**Tmem176b – Transmembrane protein 176B, Mus musculus**

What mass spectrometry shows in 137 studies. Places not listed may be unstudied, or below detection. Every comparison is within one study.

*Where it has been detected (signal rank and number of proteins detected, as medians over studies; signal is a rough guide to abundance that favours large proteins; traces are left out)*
• pulmonary artery smooth muscle cells; no. 260 of 2200 (1 study)
• Hepa 1-6 cells; no. 570 of 6100 (2 studies, 560 to 580)
• pancreatic cancer cells; no. 1000 of 7100 (1 study)
• Hoxb8 progenitor cells; no. 1300 of 4800 (1 study)
• Neuro-2a cells; no. 1400 of 4700 (2 studies, 1100 to 1700)
• Y1 cells; no. 1200 of 3400 (1 study)
• kidney tubules; no. 1800 of 6100 (2 studies, 1500 to 2100)
• CT26 cells; no. 1300 of 2100 (1 study)
• AML12 cells; no. 1800 of 4100 (3 studies, 1100 to 2000)
• γδT17 cells; no. 2400 of 6100 (1 study)
• spinal cord stem cell cultures; no. 2700 of 7700 (1 study)
• hepatoma cells; no. 2900 of 8600 (1 study)
• 3T3-L1 adipocytes; no. 1700 of 3000 (1 study)
• kidney; no. 2500 of 6600 (13 studies, middle half 2200 to 3400)
• ML-1 cells; no. 2700 of 7000 (1 study)
• pancreatic cancer organoids; no. 2300 of 5100 (1 study)
• MPC3 cells; no. 1800 of 2500 (1 study)
• immortalized bone marrow-derived macrophages; no. 2600 of 5600 (2 studies, 1300 to 4000)
• brain endothelial cells; no. 3100 of 7200 (1 study)
• glomerulus; no. 3200 of 7200 (2 studies, 2700 to 3600)
• Ba/F3 cells; no. 2900 of 5700 (1 study)
• neural stem cells; no. 2500 of 4000 (1 study)
• iKras PDAC cells; no. 2900 of 5100 (1 study)
• skin fibroblasts; no. 3100 of 5400 (1 study)
• peritoneal macrophages; no. 3500 of 6800 (1 study)
• primary myoblasts; no. 2700 of 4100 (1 study)
• lung; no. 3800 of 7900 (7 studies, 3500 to 5600)
• fibroblasts; no. 3100 of 4800 (1 study)
• kidney medullary cells; no. 2900 of 4200 (1 study)
• embryonic fibroblasts; no. 3800 of 6900 (9 studies, middle half 1800 to 3900)
• kidney glomerulus; no. 4300 of 8800 (1 study)
• liver; no. 3700 of 6200 (13 studies, middle half 3500 to 4400)
• MEF cells; no. 3300 of 5100 (1 study)
• colon; no. 4400 of 8800 (3 studies, 4000 to 4800)
• pericytes; no. 3300 of 5000 (1 study)
• B16 cells; no. 3500 of 5600 (1 study)
• BMA3.1A7 cells; no. 3500 of 5500 (1 study)
• LM3 cells; no. 3600 of 5800 (1 study)
• glomeruli; no. 4600 of 9700 (1 study)
• small cell lung cancer cells; no. 3600 of 5700 (1 study)
• preosteoclasts; no. 3600 of 5600 (1 study)
• cytotoxic T cells; no. 4000 of 6600 (1 study)
• podocytes; no. 4400 of 7400 (1 study)
• MIN6 cells; no. 4700 of 8300 (1 study)
• intestine; no. 4600 of 8000 (1 study)
• jejunum; no. 4600 of 7600 (2 studies, 3600 to 5600)
• microglia; no. 4500 of 7200 (4 studies, 3900 to 6600)
• J774A.1 cells; no. 4100 of 5900 (1 study)
• RAW264.7 cells; no. 4300 of 6200 (1 study)
• cultured microglia; no. 4700 of 7000 (1 study)
• small intestine; no. 4700 of 6900 (1 study)
• pancreas; no. 5400 of 7900 (1 study)
• IMG microglial cells; no. 5700 of 8100 (1 study)

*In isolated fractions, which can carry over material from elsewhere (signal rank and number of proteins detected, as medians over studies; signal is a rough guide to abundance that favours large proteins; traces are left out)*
• B16-F1R2 cells, extracellular vesicles; no. 16 of 1500 (1 study)
• B16-F1 cells, extracellular vesicles; no. 20 of 1500 (1 study)
• B16-F10 cells, extracellular vesicles; no. 48 of 1400 (2 studies, 34 to 62)
• Melan-A cells, extracellular vesicles; no. 120 of 830 (1 study)
• E0771 LM2 cells, plasma membrane; no. 520 of 3300 (1 study)
• dermal microvascular endothelial cells, extracellular vesicles; no. 790 of 3300 (1 study)
• brain endothelial cells, extracellular vesicles; no. 1300 of 4900 (1 study)
• bone marrow, membranes; no. 2500 of 8500 (1 study)

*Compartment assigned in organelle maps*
• nucleus; RAW264.7 cells

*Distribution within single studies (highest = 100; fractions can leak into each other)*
• kidney 100, liver 42, brain 29
• fractions of 4T1 cells: small extracellular vesicles 100, 2800 g pellet 48, motile vesicles 40, large extracellular vesicles 36, down to blebbisomes 35

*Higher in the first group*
• 3T3-L1 adipocytes differentiated in culture; Lactobacillus reuteri lysate vs untreated, day 2 of differentiation: 1.9× (n=4)
• 3T3-L1 adipocytes differentiated in culture; Lactobacillus reuteri lysate vs untreated, day 8 of differentiation: 8.7× (n=4)
• primary B cells from mouse lymph nodes; activated vs naive: quantified only in Activated control (n=3)
• B cells purified from lymph nodes of adult C57BL/6 mice; anti-CD40 + IL-4 (40 h) vs naive: quantified only in CD40 + IL-4 (n=3)
• FACS-sorted blood progenitor cells from mice; GATA-2 -77 enhancer mutant vs wild type: 2.2× (n=3)
• cytoplasmic fraction of bone marrow cells from INR leukemic mice co-cultured with bone marrow endothelial cells; Compound 27 Elovl1 inhibitor (5 days) vs vehicle: 3.8× (n=3)
• membrane fraction of bone marrow cells from INR leukemic mice co-cultured with bone marrow endothelial cells; Compound 27 Elovl1 inhibitor (7 days) vs vehicle: 1.9× (n=3)
• brain of C57BL/6J mice; 4 weeks vs 1 week of age: 3× (n=9)
• primary CD4+ T cells from mice transduced with a Foxk1 vector vs primary CD4+ T cells from mice transduced with an empty vector; FOXK1 overexpression vs empty vector, both activated with CD3/CD28 for 48 h: quantified only in FOXK1 48 h (n=4)
• mouse CD8 T cells activated and expanded in culture for 8 days; Dot1l knockout vs wild type: 2.1× (n=4)
• mouse CD8 T cells activated and expanded in culture for 8 days; SGC-0946 vs DMSO: 3.1× (n=4)
• distal colon of mice; treated vs untreated: 1.8× (n=8)
• mouse embryonic fibroblasts and early iPSC colonies during reprogramming with Yamanaka factors; CYLD-deficient vs wild-type, day 3 of reprogramming: 3.7× (n=3)
• mouse embryonic fibroblasts and early iPSC colonies during reprogramming with Yamanaka factors; CYLD-deficient vs wild-type, day 4 of reprogramming: 2.2× (n=3)
• immortalized adult-derived mouse microglial (IMG) cells; LPS (24 h) vs untreated, in wild type cells: 2.5× (n=3)
• immortalized adult-derived mouse microglial (IMG) cells; LPS (24 h) vs untreated, in Kdm5b knockout cells: 3.1× (n=3)
• immortalized mouse macrophages (wild type); LPS (6 h) vs untreated: 2.1× (n=3)
• immortalized mouse macrophages (wild type); LPS (24 h) vs untreated: 2.2× (n=3)
• immortalized mouse macrophages with CRISPR MARCKS knockout; LPS (6 h) vs untreated, in MARCKS knockout cells: 2.3× (n=3)
• immortalized mouse macrophages with CRISPR MARCKS knockout; LPS (24 h) vs untreated, in MARCKS knockout cells: 2.8× (n=3)
• kidney of male mice; ischemia-reperfusion injury vs sham, both on methionine-deprived diet: 1.6× (n=3)
• kidney of mice with hepatocyte-specific Uox deletion and control mice; liver-specific Uox knockout vs control: 1.5× (n=6)
• mitochondria isolated from liver of adult C3H/HeJ mice; DEN-induced tumor vs saline-treated liver: 2× (n=8)
• mitochondria isolated from liver of adult C3H/HeJ mice; DEN-induced tumor vs nontumor tissue of DEN-treated mice: 2.7× (n=9)
• liver of BALB/c nude mice; SEKI melanoma xenograft cachexia vs tumour-free controls, females: 1.6× (n=2)
• liver of BALB/c nude mice; SEKI melanoma xenograft cachexia vs tumour-free controls, males: 2× (n=2)
• liver of mice; CDAHFD vs regular chow: 1.9× (n=6)
• liver of male C57BL/6 mice; CCl4 vs olive oil control: 1.4× (n=3)
• livers of adult female mice after 24 h fasting; hepatocyte Tsc1 knockout with RagA GTP vs wild type: 2.3× (n=4)
• liver of mice; advanced NASH (fibrotic) vs normal: 2.2× (n=8)
• peptidisc membrane protein library from liver of mice; high-fat diet with ethanol in drinking water vs untreated: 11× (n=3)
• cytoplasmic fraction of livers from 3-month-old C57BL/6 mice; hepatocyte-specific Atg7 knockout vs control: 8.1×
• cytoplasmic fraction of livers from 3-month-old C57BL/6 mice; hepatocyte Atg7 knockout with p62 S351A vs control: 7.1×
• cytoplasmic fraction of livers from 3-month-old C57BL/6 mice; hepatocyte Atg7 knockout with p62 T352A vs control: 3×
• liver of adult male CD2F1 mice; C26 tumour-bearing cachexia vs PBS control, both vehicle-treated: 4.6× (n=4)
• liver of mice; high-fat diet vs normal chow diet: 1.5× (n=8)
• lung tissue of mice; bleomycin vs saline, in Vcan heterozygous mice: 2× (n=3)
• mouse MBEC4 brain microvascular endothelial cells; GCN2iB vs DMSO, in low arginine medium: 1.5× (n=3)
• mouse embryonic fibroblast (MEF) cells; osmotic stress (sucrose 450 mosm/L, 24 h) vs control medium, both mock transfected: 8.6× (n=5)
• mouse embryonic fibroblast (MEF) cells; osmotic stress (sucrose 450 mosm/L, 24 h) vs control medium, both Bpgm knockdown: 6.9× (n=5)
• MutuDC dendritic cell line from mouse; CpG vs mock: quantified only in CpG (n=3)
• pancreas of mice; cerulein-induced acute pancreatitis vs sham: 1.9× (n=6)
• right ventricle of mice; Pkp2 conditional knockout vs control: 1.5× (n=5)
• spleen of C57BL/6J mice; 4 weeks vs 1 week of age: 2.1× (n=10)

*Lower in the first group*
• splenic B cells from Cd23-cre mice activated for 24 h on CD40L-expressing feeder cells with IL-4; Eif4a1 knockout vs wild type: 2.4× (n=3)
• splenic CD23+ B cells from mice, purified and stimulated in vitro; TLR9 ligand added vs none, in wild-type B cells stimulated with anti-IgM and anti-CD40: 1.7× (n=4)
• splenic CD23+ B cells from mice, purified and stimulated in vitro; TLR9 ligand added vs none, in Rock1 knockout B cells stimulated with anti-IgM and anti-CD40: 1.9× (n=4)
• in vitro activated cytotoxic T lymphocytes from mouse, maintained in IL-2; Usp30 knockout vs wild type, both restimulated with anti-CD3 for 4.5 h: 11× (n=4)
• mouse embryonic fibroblasts and early iPSC colonies during reprogramming with Yamanaka factors; day 3 vs day 0 of reprogramming, wild-type: 4.8× (n=3)
• mouse embryonic fibroblasts and early iPSC colonies during reprogramming with Yamanaka factors; day 3 vs day 0 of reprogramming, CYLD-deficient: 4.2× (n=3)
• mouse embryonic fibroblasts with wild-type eIF2α (S/S); 200 nM halofuginone (5 h) vs untreated, in eIF2α S/S cells: 1.9× (n=2)
• immortalized mouse embryonic fibroblasts; Clpp knockout vs control, both with non-targeting siRNA: quantified only in control (n=3)
• immortalized mouse embryonic fibroblasts; Lonp1 siRNA knockdown (48 h) vs non-targeting siRNA: quantified only in control (n=3)
• immortalized mouse embryonic fibroblasts; Clpp knockout plus Lonp1 knockdown vs control: quantified only in control (n=3)
• cranial motor neurons induced from mouse embryonic stem cells; cyclopiazonic acid (36 h) vs untreated: 1.7× (n=2)
• neutrophils differentiated from mouse Hoxb8 cells for 4 days vs mouse Hoxb8 cell-derived progenitors, before differentiation; day 4 neutrophils vs day 0 progenitors, control cells: quantified only in d0 control (n=3)
• Lin-negative leukemia stem cells sorted from spleens of leukemic mice; Slc6a6 (TauT) knockout vs wild type: 3.2× (n=5)
• liver of male C57BL/6 mice; NPLC0393 vs no NPLC0393, both with CCl4: 1.3× (n=3)
• liver of male C57BL/6J mice; cold (5 °C) vs thermoneutral (30 °C), 3 weeks: 1.5× (n=8)
• quiescent primary lung fibroblasts from mice, grown to confluence in culture; 450 mOsm/l medium vs 350 mOsm/l control, both at 37 °C: 1.4× (n=2)
• mouse MBEC4 brain microvascular endothelial cells; low arginine vs normal arginine medium, both with DMSO: 2.3× (n=3)
• mouse MBEC4 brain microvascular endothelial cells; low arginine vs normal arginine medium, both with GCN2iB: 1.7× (n=3)
• cultured NG2-positive pericytes from mouse skin; siRNA knockdown vs negative control siRNA: 1.5× (n=3)
• mouse RAW264.7 macrophage cell line; IFN-γ and LPS (24 h) vs untreated: 3.5× (n=3, technical repeats)
• phagosomes isolated from RAW264.7 mouse macrophages; IFN-γ activation vs resting: quantified only in resting (n=3)

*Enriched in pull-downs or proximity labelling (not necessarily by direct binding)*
• streptavidin pull-downs from mouse cells expressing ectromelia virus C15 protein constructs; C15-TurboID proximity labeling vs 802-TurboID control: quantified only in Turbo-C15 (n=5)
• streptavidin pull-downs of biotin-tetrazine clicked proteins from mouse DC2.4 dendritic cells; 10 µM sterculic acid vs vehicle, no LPS: 2.6× (n=3)
• streptavidin pull-downs of biotin-tetrazine clicked proteins from mouse DC2.4 dendritic cells; 10 µM sterculic acid vs vehicle, both after 100 ng/mL LPS for 24 h: 3.1× (n=3)
• anti-HA pull-downs from immortalized mouse embryonic fibroblasts; LysoTag lysosome IP vs mock IP, wild-type VPS35: 11× (n=6)
• anti-HA pull-downs from homozygous VPS35 D620N knock-in mouse embryonic fibroblasts; LysoTag lysosome IP vs mock IP: 7.8× (n=6)
• biotinylated proteins captured from hippocampal CA1 pyramidal neurons of mice; PSD95 intrabody-TurboID vs control TurboID: quantified only in PSD95-TurboID (n=4)
• lysosome immunoprecipitates from liver of adult mice; LysoTag (L+) lysosome IP vs control (L-) IP: 39× (n=3)
• anti-HA lysosome immunoprecipitates from mouse Neuro-2a neuroblastoma cells; TMEM192-3xHA anti-HA LysoIP vs untagged background, cells without human APOE: 23× (n=3)
• anti-HA lysosome immunoprecipitates from mouse Neuro-2a neuroblastoma cells; TMEM192-3xHA anti-HA LysoIP vs untagged background, cells expressing human APOE3: 60× (n=3)
• anti-HA lysosome immunoprecipitates from mouse Neuro-2a neuroblastoma cells; TMEM192-3xHA anti-HA LysoIP vs untagged background, cells expressing human APOE4: 38× (n=3)
• streptavidin pull-downs of TurboID-biotinylated proteins from mouse N2a neuroblastoma cells stably expressing TurboID, labelled with 50 µM biotin for 30 min; BIN1 isoform 1-TurboID vs cytosolic TurboID proximity labeling: 3.3× (n=3)
• anti-CHD1 pull-downs of crosslinked chromatin from mouse prostate adenocarcinoma epithelial cells vs anti-IgG pull-downs of crosslinked chromatin from mouse prostate adenocarcinoma epithelial cells; CHD1 antibody pull-down vs IgG control pull-down: quantified only in CHD1 RIME (n=2)

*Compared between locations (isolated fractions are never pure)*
• extracellular vesicles from mouse 4T1 breast cancer cells; MoVes vs small EVs: 2.2× lower (n=3)
• Mus musculus; cranial vs spinal motor neurons, both untreated at 0 h: 2.4× higher (n=2)
• Mus musculus; kidney vs brain: 3.4× higher (n=2)
• Mus musculus nuclear extract; kidney vs liver, ZT4: 3.5× higher (n=3)
• Mus musculus nuclear extract; kidney vs liver, ZT7: 3.4× higher (n=3)
• Mus musculus nuclear extract; kidney vs liver, ZT10: 2.7× higher (n=3)
• Mus musculus nuclear extract; lung vs liver, ZT7: 4.6× higher (n=3)
• Mus musculus nuclear extract; lung vs liver, ZT10: 4.1× higher (n=3)

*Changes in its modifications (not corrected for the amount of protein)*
• S253 phosphorylation (Q9R1Q6): 3T3-L1 adipocytes differentiated in culture from fibroblasts; BCNU and auranofin (2 h) vs untreated, both stimulated with insulin: 1.7× higher (n=4)
• S253 phosphorylation (Q9R1Q6): mouse 3T3-L1 adipocytes differentiated in culture; TNF vs untreated, both insulin-stimulated: 9.9× higher (n=4)
• S253 phosphorylation (Q9R1Q6): mouse 3T3-L1 adipocytes differentiated in culture; dexamethasone vs untreated, both unstimulated: 2.2× higher (n=4)
• S253 phosphorylation (Q9R1Q6): mouse 3T3-L1 adipocytes differentiated in culture; TNF vs untreated, both unstimulated: 12× higher (n=4)
• S253 phosphorylation (Q9R1Q6): mouse Ba/F3 pro-B cells expressing JAK2 V617F; Ybx1 shRNA knockdown vs non-targeting shRNA: 2.2× lower (n=4)
• S253 phosphorylation (Q9R1Q6): quiescent primary lung fibroblasts from mice, grown to confluence in culture; 450 mOsm/l medium vs 350 mOsm/l control, both at 37 °C: 1.5× lower (n=2)